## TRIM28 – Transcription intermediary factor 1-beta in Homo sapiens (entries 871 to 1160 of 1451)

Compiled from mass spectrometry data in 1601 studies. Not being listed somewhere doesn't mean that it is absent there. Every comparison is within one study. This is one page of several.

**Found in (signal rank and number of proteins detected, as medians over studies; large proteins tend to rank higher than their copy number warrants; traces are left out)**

  frontal cortex [no. 1900 of 3700 (3 studies, 1900 to 2400)]
  right ventricle myocardium [no. 1800 of 2600 (1 study)]
  brainstem [no. 2200 of 4000 (1 study)]
  sperm [no. 2900 of 6300 (2 studies, 2200 to 3600)]
  stratum corneum [no. 2200 of 3500 (1 study)]
  bronchoalveolar lavage fluid [no. 2500 of 4600 (1 study)]
  temporal artery [no. 2900 of 4200 (1 study)]

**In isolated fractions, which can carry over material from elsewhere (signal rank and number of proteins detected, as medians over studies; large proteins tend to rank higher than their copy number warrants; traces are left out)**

  HCT116 cells, nucleoli [no. 18 of 970 (1 study)]
  BEAS-2B cells, nucleus [no. 43 of 3600 (1 study)]
  HEK293F cells, nucleus [no. 55 of 5100 (1 study)]
  fibroblasts, nucleus [no. 70 of 6600 (1 study)]
  HEK293T cells, gel filtration complex fractions [no. 34 of 1500 (1 study)]
  fibroblasts, nucleus (Homo sapiens with Murine respirovirus) [no. 75 of 6600 (1 study)]
  K562 cells, NP-40-soluble fraction [no. 81 of 5400 (1 study)]
  KE-37 cells, centrosomes [no. 62 of 3000 (1 study)]
  MEG-01 cells, secretome [no. 55 of 2300 (1 study)]
  fetal cortex cerebroids, soluble ECM fraction [no. 62 of 2800 (1 study)]
  HCT116 cells, cytoplasm [no. 66 of 3000 (2 studies, 39 to 93)]
  naive pluripotent stem cells, chromatin [no. 92 of 5600 (1 study)]
  kidney organoids, cellular fraction [no. 84 of 4100 (1 study)]
  HEK293 cells, soluble fraction [no. 87 of 4300 (1 study)]
  IMR-90 cells, insoluble fraction [no. 120 of 7300 (1 study)]
  SU-DHL-5 cells, chromatin [no. 82 of 3400 (1 study)]
  kidney organoids, extracellular matrix [no. 84 of 3500 (1 study)]
  MDS-L cells, nucleus [no. 72 of 2400 (1 study)]
  MOLM-13 cells, mitochondria [no. 71 of 2100 (1 study)]
  NCI-H358 cells in decellularized lung scaffold, extracellular matrix extract (Homo sapiens with Rattus norvegicus) [no. 86 of 3000 (1 study)]
  KBM-7 cells, chromatin [no. 92 of 3200 (1 study)]
  HCT116 cells, nucleus [no. 93 of 3100 (4 studies, 42 to 500)]
  C-33 A cells, cytoplasm [no. 82 of 2300 (1 study)]
  HEK293F cells, cytoplasm [no. 130 of 5700 (1 study)]
  iPSC-derived cortical neurons, insoluble fraction [no. 100 of 3200 (1 study)]
  HEK293F cells, cytosol [no. 100 of 2900 (1 study)]
  HEK293 cells, chromatin [no. 130 of 4500 (1 study)]
  KG-1a cells, SMA-resistant membranes [no. 100 of 2700 (1 study)]
  HL-60 cells, nucleus [no. 79 of 1600 (2 studies, 61 to 97)]
  iPSC-derived motor neurons, synaptosomes [no. 120 of 3300 (1 study)]
  T-47D cells, extracellular vesicles [no. 64 of 690 (1 study)]
  colorectal cancer cell lines, culture medium [no. 160 of 4100 (1 study)]
  REH cells, nucleus [no. 94 of 1400 (1 study)]
  foreskin fibroblasts, nucleus [no. 170 of 4500 (1 study)]
  Huh7 cells, cytoplasm [no. 200 of 5700 (1 study)]
  MDA-MB-231 cells, nucleus [no. 190 of 4600 (1 study)]
  RPE1 cells, DNA-protein cross-links [no. 130 of 2200 (1 study)]
  fetal cortex cerebroids, cellular CHAPS-soluble fraction [no. 150 of 2700 (1 study)]
  Expi293F cells, extracellular vesicles [no. 150 of 2900 (1 study)]
  MCF-7 cells, extracellular vesicles [no. 130 of 2100 (3 studies, 110 to 160)]
  RS4;11 cells, cell surface [no. 150 of 2600 (1 study)]
  BLaER1 cells, chromatin [no. 200 of 4800 (1 study)]
  breast cancer cell lines, culture medium [no. 110 of 1500 (1 study)]
  HEK293T cells, FUS droplets [no. 140 of 2400 (1 study)]
  LNCaP cells, extracellular vesicles [no. 180 of 3800 (1 study)]
  brain microvessels, microvessels [no. 120 of 1600 (1 study)]
  pancreatic cancer cell lines, nucleus [no. 160 of 2800 (1 study)]
  Huh7 cells, nucleus [no. 200 of 4200 (1 study)]
  trophectoderm stem cells, nanovesicles [no. 150 of 2100 (1 study)]
  HEK293 cells, cytosol [no. 150 of 2200 (2 studies, 120 to 180)]
  H1975 cells, culture medium [no. 110 of 1200 (1 study)]
  rhabdomyosarcoma cells, membranes [no. 220 of 4500 (1 study)]
  KM12L4a cells, culture medium [no. 180 of 2700 (1 study)]
  SiHa cells, cytoplasm [no. 160 of 2200 (1 study)]
  pancreatic cancer cell lines, culture medium [no. 220 of 4100 (1 study)]
  Jurkat cells, nucleus [no. 150 of 1900 (1 study)]
  metastatic melanoma tissue, extracellular vesicles [no. 270 of 6000 (1 study)]
  KU812 cells, RNA-binding proteome [no. 130 of 1400 (1 study)]
  MIA PaCa-2 cells, soluble fraction [no. 160 of 2000 (1 study)]
  lung cancer cell lines, culture medium [no. 230 of 4100 (1 study)]
  brain microvascular endothelial cells, culture medium [no. 150 of 1700 (1 study)]
  HNSCC cell lines, culture medium [no. 200 of 3000 (1 study)]
  HEK293 cells, nucleoplasm [no. 220 of 3700 (2 studies, 130 to 320)]
  NCI-H358 tumoroids, extracellular matrix extract [no. 180 of 2500 (1 study)]
  angular gyrus, sarkosyl-insoluble fraction [no. 320 of 7500 (1 study)]
  T128 cells, cell surface [no. 200 of 2800 (1 study)]
  MDA-MB-468 cells, culture medium [no. 180 of 2400 (1 study)]
  Jurkat cells, extracellular vesicles [no. 210 of 3100 (2 studies, 180 to 250)]
  Huh7 cells, culture medium [no. 150 of 1400 (1 study)]
  MCF-7 cells, culture medium [no. 98 of 580 (1 study)]
  coronary artery endothelial cells, nucleus [no. 140 of 1200 (1 study)]
  MCF7 cells, nucleus [no. 130 of 980 (1 study)]
  HD-MB03 cells, nucleus [no. 200 of 2200 (1 study)]
  PC-3 cells, membranes [no. 290 of 4600 (1 study)]
  SUP-B15 cells, cell surface [no. 210 of 2300 (1 study)]
  RPE1 cells, chromatin [no. 300 of 4600 (1 study)]
  H69AR cells, membranes [no. 130 of 830 (1 study)]
  HEK293T cells, polyG inclusions [no. 100 of 520 (1 study)]
  16HBE14o- cells, microvesicles [no. 280 of 3800 (1 study)]
  cerebral cortex, microvessels [no. 360 of 6100 (1 study)]
  MDA-MB-231 cells, membranes [no. 310 of 4300 (1 study)]
  SEM cells, cell surface [no. 230 of 2400 (1 study)]
  NCCIT cells, membranes [no. 290 of 3400 (1 study)]
  KOPN-8 cells, cell surface [no. 230 of 2100 (1 study)]
  HEK293 cells, polysome fractions 11-20 [no. 240 of 2300 (1 study)]
  MCF7 cells, cytosol [no. 140 of 810 (1 study)]
  HCC4018 cells, culture medium [no. 190 of 1500 (1 study)]
  HEK293 cells, polysome fractions 9-10 [no. 280 of 2900 (1 study)]
  primary NK cells, extracellular vesicles [no. 220 of 1700 (1 study)]
  LAPC-4 cells, extracellular vesicles [no. 400 of 5600 (1 study)]
  cancer-associated fibroblasts, culture medium [no. 340 of 4100 (1 study)]
  BEAS-2B cells, cytoplasm [no. 330 of 3800 (1 study)]
  U2OS cells, microtubule-enriched residue [no. 290 of 2800 (1 study)]
  TOM-1 cells, cell surface [no. 260 of 2300 (1 study)]
  keratinocytes, integrin adhesion complexes [no. 210 of 1500 (1 study)]
  virions (Zaire ebolavirus with Homo sapiens) [no. 320 of 3300 (1 study)]
  HL-60 cells, SMA-resistant membranes [no. 200 of 1400 (1 study)]
  HCT116 cells, membranes [no. 310 of 3100 (2 studies, 220 to 410)]
  EBV B lymphoblastoid cells, cell surface [no. 290 of 2700 (1 study)]
  U2OS cells, nucleus [no. 270 of 2300 (2 studies, 110 to 440)]
  HAP1 cells, nucleus [no. 280 of 2400 (1 study)]
  neuroblastoma xenograft, plasma membrane [no. 380 of 4300 (1 study)]
  Jurkat cells, SMA-resistant membranes [no. 220 of 1500 (1 study)]
  ARH-77 cells, cell surface [no. 290 of 2500 (1 study)]
  HEK293T cells, extracellular vesicles [no. 270 of 2100 (3 studies, 250 to 1000)]
  pancreatic ductal adenocarcinoma cells, secretome [no. 330 of 3100 (1 study)]
  BV-173 cells, cell surface [no. 300 of 2500 (1 study)]
  melanoma cells, 40S ribosomal subunits [no. 130 of 460 (1 study)]
  LS1034 cells, culture medium [no. 460 of 5700 (1 study)]
  MDA-MB-231 cells, culture medium [no. 320 of 2800 (2 studies, 300 to 350)]
  U937 cells, culture medium [no. 280 of 2100 (1 study)]
  REH cells, cell surface [no. 290 of 2300 (1 study)]
  fetal cortex cerebroids, insoluble extracellular matrix fraction [no. 310 of 2500 (1 study)]
  BEL-1 cells, cell surface [no. 300 of 2300 (1 study)]
  1411H cells, culture medium [no. 200 of 990 (1 study)]
  HEK293 cells, exported nanoparticle-condensate complexes [no. 310 of 2500 (1 study)]
  fibroblasts, cytosol [no. 490 of 6100 (1 study)]
  SUIT-2 cells, culture medium [no. 280 of 1900 (1 study)]
  fibroblasts, cytosol (Homo sapiens with Murine respirovirus) [no. 490 of 5900 (1 study)]
  iPSC-derived cardiac fibroblast matrix, decellularized extracellular matrix [no. 480 of 5700 (1 study)]
  THP-1 cells, culture medium [no. 280 of 2000 (1 study)]
  frontal cortex, sarkosyl-insoluble fraction [no. 240 of 1400 (2 studies, 200 to 290)]
  brain microvascular endothelial cells, extracellular vesicles (Homo sapiens with Escherichia coli) [no. 230 of 1200 (1 study)]
  PANC-1 cells, culture medium [no. 300 of 2000 (2 studies, 250 to 350)]
  prostate cancer cells, culture medium [no. 410 of 3600 (2 studies, 220 to 590)]
  DiFi cells, extracellular nanoparticles [no. 250 of 1300 (1 study)]
  HEK293T cells, REEP5-positive ER membrane vesicles [no. 420 of 3700 (1 study)]
  glioblastoma cells, mitochondria-associated membranes [no. 610 of 7500 (1 study)]
  Caco-2 cells, culture medium [no. 320 of 2100 (2 studies, 310 to 340)]
  HEK293T cells, microsomes [no. 580 of 6400 (1 study)]
  OMM2.5 cells, extracellular vesicles [no. 300 of 1600 (1 study)]
  PNT2 cells, membranes [no. 410 of 3000 (1 study)]
  SW480 cells, extracellular vesicles [no. 330 of 2000 (1 study)]
  RPMI 8226 cells, cell surface [no. 400 of 2900 (2 studies, 360 to 450)]
  HIPEC cells, extracellular vesicles (Homo sapiens with Human betaherpesvirus 5) [no. 360 of 2300 (1 study)]
  16HBE14o- cells, extracellular vesicles [no. 220 of 830 (1 study)]
  PC-3 cells, extracellular vesicles [no. 460 of 3600 (1 study)]
  myotubes, culture medium [no. 380 of 2500 (1 study)]
  pancreatic cancer cells, culture medium [no. 280 of 1300 (1 study)]
  SW1573 cells, culture medium [no. 240 of 970 (1 study)]
  HCT116 cells, extracellular vesicles [no. 330 of 1800 (1 study)]
  A549 cells, nucleus [no. 310 of 1500 (1 study)]
  HCT116 cells, culture medium [no. 390 of 2400 (2 studies, 310 to 470)]
  AMO-1 cells, cell surface [no. 410 of 2600 (3 studies, 320 to 580)]
  BxPC-3 cells, culture medium [no. 410 of 2600 (1 study)]
  pancreatic cancer cell lines, cell surface [no. 480 of 3600 (1 study)]
  engineered vascular tissue, soluble extract [no. 730 of 8100 (1 study)]
  RL95-2 cells, extracellular vesicles [no. 320 of 1400 (1 study)]
  HF-TERT fibroblasts, cell surface (Homo sapiens with human cytomegalovirus) [no. 340 of 1700 (1 study)]
  16HBE14o- cells, microvesicles (Homo sapiens with Mycobacteroides abscessus) [no. 570 of 4500 (1 study)]
  SK-N-AS cells, plasma membrane [no. 560 of 4400 (1 study)]
  pancreatic cancer stem cells, culture medium [no. 320 of 1400 (1 study)]
  HEK293 cells, nucleus [no. 300 of 1200 (1 study)]
  SW480 cells, culture medium [no. 530 of 3700 (2 studies, 330 to 730)]
  SH-SY5Y cells, plasma membrane [no. 600 of 4600 (1 study)]
  HEK293 cells, culture medium [no. 380 of 1900 (2 studies, 350 to 420)]
  MIA PaCa-2 cells, culture medium [no. 450 of 2600 (2 studies, 360 to 550)]
  glioblastoma cells, culture medium [no. 430 of 2300 (2 studies, 390 to 480)]
  HT-1197 cells, amyloid fraction [no. 350 of 1500 (1 study)]
  HBEC34-KT cells, culture medium [no. 340 of 1400 (1 study)]
  MDA-MB-231 cells, extracellular vesicles [no. 410 of 2000 (1 study)]
  NBL-S cells, plasma membrane [no. 640 of 4800 (1 study)]
  MIA PaCa-2 cells, membranes [no. 440 of 2300 (1 study)]
  Caco-2 cells, membranes [no. 480 of 2600 (1 study)]
  RKO cells, culture medium [no. 440 of 2200 (1 study)]
  induced pluripotent stem cells, mitochondria-enriched membranes [no. 540 of 3300 (1 study)]
  Man-13 embryonic stem cells, culture medium [no. 450 of 2300 (1 study)]
  HEK293 cells, Sarkosyl-soluble fraction [no. 540 of 3300 (1 study)]
  HPDE cells, culture medium [no. 420 of 2000 (1 study)]
  HEK293F cells, sucrose cushion pellet [no. 430 of 2000 (1 study)]
  HIPEC cells, extracellular vesicles [no. 460 of 2200 (1 study)]
  foreskin fibroblasts, cytoplasm [no. 750 of 5900 (1 study)]
  fibroblasts, culture medium [no. 360 of 1300 (1 study)]
  COLO 205 cells, extracellular vesicles [no. 450 of 2100 (1 study)]
  JEG-3 cells, extracellular vesicles [no. 400 of 1600 (1 study)]
  L363 cells, cell surface [no. 540 of 3000 (1 study)]
  IMR-90 cells, soluble fraction [no. 840 of 7100 (1 study)]
  engineered vascular tissue, ECM-enriched extract (guanidine) [no. 890 of 7800 (1 study)]
  AC16 cells, extracellular vesicles [no. 460 of 2000 (1 study)]
  SK-BR-3 cells, membranes [no. 510 of 2500 (1 study)]
  SH-SY5Y cells, extracellular neuromelanin-like granules [no. 450 of 1900 (1 study)]
  HEK293T cells, culture medium [no. 420 of 1600 (1 study)]
  MIHA cells, extracellular vesicles [no. 450 of 1800 (1 study)]
  COLO 205 cells, culture medium [no. 510 of 2200 (1 study)]
  breast fibroblasts, extracellular vesicles [no. 470 of 1900 (1 study)]
  fibroblasts, organelles [no. 890 of 6700 (1 study)]
  umbilical vein endothelial cells, mitochondria [no. 590 of 2900 (1 study)]
  MHCC97L cells, extracellular vesicles [no. 420 of 1500 (1 study)]
  JEG-3 cells, extracellular vesicles (Homo sapiens with Zika virus) [no. 450 of 1600 (1 study)]
  HEK293 cells, mitochondria [no. 840 of 5600 (4 studies, 800 to 1200)]
  bronchial epithelial cells, mucus [no. 710 of 4000 (1 study)]
  MM.1S cells, cell surface [no. 620 of 2900 (1 study)]
  MCF7 cells, membrane and organelle fraction [no. 490 of 1800 (1 study)]
  MRC-5 cells, membranes [no. 620 of 2800 (1 study)]
  NGP cells, plasma membrane [no. 870 of 5500 (1 study)]
  nasal epithelial cells, mucus [no. 750 of 4000 (1 study)]
  brain microvascular endothelial cells, extracellular vesicles [no. 570 of 2200 (2 studies, 300 to 830)]
  HCT116 cells, mitochondria [no. 640 of 2700 (1 study)]
  NLF cells, plasma membrane [no. 810 of 4300 (1 study)]
  Ewing sarcoma xenograft tumors, plasma membrane (Homo sapiens with Mus musculus) [no. 530 of 1800 (1 study)]
  SH-SY5Y cells, cell surface [no. 600 of 2300 (1 study)]
  HT-29 cells, extracellular vesicles [no. 620 of 2300 (1 study)]
  iPSC-derived astrocytes, extracellular vesicles (Homo sapiens with JC polyomavirus) [no. 780 of 3600 (1 study)]
  brain, sarkosyl-insoluble fraction [no. 640 of 2500 (1 study)]
  fibroblasts, organelles (Homo sapiens with Murine respirovirus) [no. 1100 of 6700 (1 study)]
  HT-29 cells, culture medium [no. 620 of 2200 (1 study)]
  iPSC-derived astrocytes, culture medium [no. 750 of 3100 (1 study)]
  Kelly cells, plasma membrane [no. 810 of 3400 (1 study)]
  HEK293T cells, lysosomes [no. 730 of 2700 (1 study)]
  retina, lysis buffer extract [no. 930 of 4400 (1 study)]
  myoblasts, membranes [no. 770 of 3000 (1 study)]
  PANC-1 cells, extracellular vesicles [no. 710 of 2500 (1 study)]
  U2OS cells, mitochondrial membranes [no. 870 of 3600 (1 study)]
  K562 cells, lysosomal insoluble fraction [no. 880 of 3600 (1 study)]
  plasma cells, cell surface [no. 880 of 3500 (1 study)]
  N/TERT keratinocytes, cell surface [no. 820 of 2800 (1 study)]
  ASC52telo cells, extracellular vesicles [no. 950 of 3700 (1 study)]
  NB-EBC1 cells, plasma membrane [no. 1200 of 5000 (1 study)]
  retina, RIPA buffer extract [no. 1100 of 4600 (1 study)]
  U2OS cells, mitochondria-enriched membranes [no. 1100 of 3900 (1 study)]
  MDA-MB-231 cells, cytosol [no. 1100 of 4200 (1 study)]
  A549 cells, late endosomes (Homo sapiens with Influenza A virus) [no. 2100 of 7200 (1 study)]

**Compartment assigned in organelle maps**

  nucleus [NCI-H1568 cells, NCI-H1975 cells, NCI-H2009 cells, NCI-H727 cells, MRC-5 cells, fibroblasts, U2OS cells, liver, SGBS adipocytes, SGBS preadipocytes, THP-1 cells, iNeurons, HCT116 cells, CFBE41o- cells]

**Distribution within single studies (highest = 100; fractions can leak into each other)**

  HBMEC/ciB cells crude membranes 100, HBMEC/ciB cells plasma membrane 84, hCMEC/D3 cells crude membranes 48, hCMEC/D3 cells plasma membrane 21
  MCF7 cells 100, LCC2 cells 84, HCC1937 cells 76, HCC1187 cells 74, down to BT-549 cells 55
  MCF7 cells 100, CAL-51 cells 70, HCC1143 cells 63, HCC1419 cells 63, down to MDA-MB-157 cells 40
  induced pluripotent stem cells 100, neural progenitor cells 80, cortical neurons 50
  liver sinusoidal endothelial cells 100, Kupffer cells 87, hepatic stellate cells 69, hepatocytes 29
  induced pluripotent stem cells 100, embryoid bodies 83, foreskin fibroblasts 28
  induced pluripotent stem cells 100, RKO cells 51, HT-29 cells 45
  embryonic stem cells 100, embryoid bodies 85, foreskin fibroblasts 49
  embryonic stem cells 100, embryoid bodies 81, foreskin fibroblasts 47
  A-498 cells 100, Caki-1 cells 65, Caki-2 cells 64, ECRF24 cells 55, down to ACHN cells 48
  RS4;11 cells cell surface 100, SEM cells cell surface 62, SUP-B15 cells cell surface 61, TOM-1 cells cell surface 55, down to BEL-1 cells cell surface 36
  UT-7 cells 100, SET-2 cells 91, THP-1 cells 89, MV4-11 cells 84, down to SKM-1 cells 32
  PF-382 cells 100, NALL-1 cells 96, Kasumi-9 cells 76, DND-41 cells 75, down to COG-LL-356h cells 24
  MIA PaCa-2 cells 100, PL45 cells 78, Hs 766T cells 55, AsPC-1 cells 28
  embryonic stem cells 100, 2102Ep cells 99, foreskin fibroblasts 21
  induced pluripotent stem cells 100, iPSC-derived endothelial cells 35, HUVEC 34
  stromal vascular fraction 100, white adipose tissue 56, adipocytes 26
  HCT116 cells 100, HEK293T cells 78, RPE1 cells 52, U2OS cells 32
  Hep3B cells 100, HLF cells 97, Huh7 cells 97, HuH-1 cells 93, down to SNU-387 cells 38
  MCF7 cells 100, NCI-H1975 cells 78, K562 cells 76, SK-MEL-147 cells 70, down to A431 cells 46
  colorectal cancer cell lines culture medium 100, lung cancer cell lines culture medium 78, pancreatic cancer cell lines culture medium 73, cancer-associated fibroblasts culture medium 57
  Panc 10.05 cells 100, MIA PaCa-2 cells 83, SW1990 cells 74, PANC-1 cells 64, down to AsPC-1 cells 24
  LNCaP cells 100, HEK293 cells 70, K562 cells 68, MCF7 cells 56, down to U2OS cells 18
  Hep3B cells 100, Huh7 cells 97, HLF cells 96, HuH-1 cells 94, down to SNU-387 cells 38
  NCI-H1975 cells culture medium 100, NCI-H23 cells culture medium 28, NCI-H1437 cells culture medium 15
  GIN31 cells 100, GIN8 cells 79, astrocytes 44, GIN28 cells 33
  PANC-1 cells 100, PANC-1 and stellate cell co-culture 98, pancreatic stellate cells 36
  PANC-1 cells 100, PANC-1 and stellate cell co-culture 94, pancreatic stellate cells 32
  MOLM-16 cells 100, K562 cells 40, NOMO-1 cells 26
  fractions of HEK293T cells: whole 100, microsomes 94, SEC61b-positive ER membrane vesicles 33
  fractions of MDA-MB-231 cells: small extracellular vesicles 100, blebbisomes 69, motile vesicles 40, large extracellular vesicles 33

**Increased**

  human 22Rv1 prostate cancer cells vs human RWPE-1 benign prostate epithelial cells; 22Rv1 prostate cancer cells vs benign RWPE-1 cells, both in MEM: 1.8x (n=3)
  human A549 cells; NS1 G184R vs NS1 G184 virus (F103/M106 background): 2.2x (n=6)
  human A549 cells; NS1 G184R vs NS1 G184 virus (dsRNA-binding mutant, F103/M106 background): 2x (n=6)
  primary human brain astrocytes cultured from healthy cortical tissue; HIV-1 and SARS-CoV-2 co-infection vs mock: 1.4x (n=3)
  extracellular vesicles released by primary human brain microvascular endothelial cells grown in culture; 50 µM morphine (24 h) vs untreated: 1.9x (n=3)
  surgically resected breast tissue from patients with triple-negative breast cancer; triple-negative breast tumor vs matched adjacent non-tumor tissue: 2x (n=9)
  human BT-549 breast cancer cells vs human MCF-10A breast epithelial cells; BT-549 triple-negative breast cancer cells vs non-tumorigenic MCF-10A cells: 1.5x (n=9)
  extracellular vesicles isolated from the interstitium of human colon tissue; colon tumour vs non-tumour mucosa: 3.1x (n=10)
  colon tissue of patients with metastatic colorectal cancer; primary colorectal carcinoma vs normal adjacent mucosa: 1.8x (n=4)
  colon tissue from colorectal cancer patients; colorectal cancer tumor vs adjacent normal tissue: 1.7x (n=45)
  colorectal adenocarcinoma tissue of colorectal cancer patients vs colonic mucosa of colorectal cancer patients; colorectal adenocarcinoma vs matched benign colonic mucosa: 1.8x (n=15)
  primary normal human epidermal keratinocytes (NHEK) expanded in culture; UVA irradiation (7 days) vs unirradiated: 1.6x (n=3)
  microdissected parenchymal regions of pancreas from pancreatic ductal adenocarcinoma patients; neoplastic parenchyma vs histologically healthy acinar parenchyma: 1.6x (n=9)
  laser-microdissected epithelial cells from human fallopian tube lesions and high-grade serous carcinoma; STIL vs FOXJ1-negative epithelium: 1.5x (n=8)
  crude chromatin fraction of human HEK293 cells; heat shock vs control: 1.9x (n=3)
  mitochondria isolated from human HEK293 cells; GTPBP8 knockout vs wild type: 2.4x (n=3)
  hepatic progenitor cells (day 9 of differentiation) derived from human embryonic stem cells; HNF4A DNA-binding domain deletion vs wild type, at day 9: 2x (n=4)
  immature hepatocytes (day 16 of differentiation) derived from human embryonic stem cells; HNF4A DNA-binding domain deletion vs wild type, at day 16: 1.9x (n=4)
  day-12 induced neurons derived from human H9 embryonic stem cells; FAM134A/B/C, TEX264 and CCPG1 quintuple knockout vs wild type: 1.3x (n=3)
  human induced pluripotent stem cells 201B7 vs human dermal fibroblasts HDF1388 in culture; iPSC 201B7 vs parental dermal fibroblasts: 1.5x (n=3)
  infrarenal abdominal aorta tissue from human adults; aneurysm tissue without thrombus vs control aorta: 1.7x (n=5)
  small extracellular vesicles from the supernatant of human iPSC-derived astrocytes; JC polyomavirus infection (day 14) vs mock infection: 4.9x (n=4)
  small extracellular vesicles from the supernatant of human iPSC-derived astrocytes; JC polyomavirus infection (day 21) vs mock infection: 7x (n=4)
  small extracellular vesicles from the supernatant of human iPSC-derived astrocytes; JC polyomavirus infection (day 28) vs mock infection: 7.5x (n=4)
  human iPSC-derived (KOLF2.1J) neurons differentiated for 21 days; HSV-1 (MOI 1, 5 days) vs mock infection: 1.5x (n=3)
  human Ff-I01 iPSCs differentiated into hepatocyte-like cells in 2D culture; day 7 of differentiation vs day 0 iPSCs: 1.3x (n=3)
  human K029A melanoma cells; chronic BRAF-inhibitor resistant vs parental, both DMSO-treated: 1.6x (n=3)
  formalin-fixed paraffin-embedded kidney explant tissue from humans; diabetic kidney disease vs non-diseased kidney: 1.5x (n=5)
  liver tissue from patients with hepatocellular carcinoma; hepatocellular carcinoma tumor vs adjacent non-tumor tissue: 1.9x (n=124)